Title: SPBC17D11.08 (Uncharacterized WD repeat-containing protein C17D11.08), Schizosaccharomyces pombe

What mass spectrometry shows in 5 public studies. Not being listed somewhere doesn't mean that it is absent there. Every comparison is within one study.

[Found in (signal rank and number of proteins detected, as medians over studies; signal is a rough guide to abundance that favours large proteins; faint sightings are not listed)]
• cultured cells — #1600 of 2400 (3 studies, 1400 to 1700)

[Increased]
• fission yeast p41-nmt1:slp1 cells grown in EMM; thiamine (4 h, slp1 repression) vs 0 h: 1.7-fold (n=4)
• fission yeast p41-nmt1:slp1 cells grown in EMM; thiamine (5 h, slp1 repression) vs 0 h: 1.7-fold (n=4)
• fission yeast p41-nmt1:slp1 cells grown in EMM; thiamine (6 h, slp1 repression) vs 0 h: 1.8-fold (n=4)
• Schizosaccharomyces pombe whole-cell lysates; phosphate-free medium for 4 h vs before starvation: 1.6-fold
• Schizosaccharomyces pombe whole-cell lysates; phosphate-free medium for 8 h vs before starvation: 2.1-fold
• Schizosaccharomyces pombe whole-cell lysates; phosphate-free medium for 12 h vs before starvation: 2.1-fold
• Schizosaccharomyces pombe whole-cell lysates; phosphate-free medium for 24 h vs before starvation: 2.1-fold
• culture medium of Schizosaccharomyces pombe cells grown in defined synthetic medium for 12 h; phosphate starvation for 12 h vs phosphate-replete medium: 2.6-fold (n=3)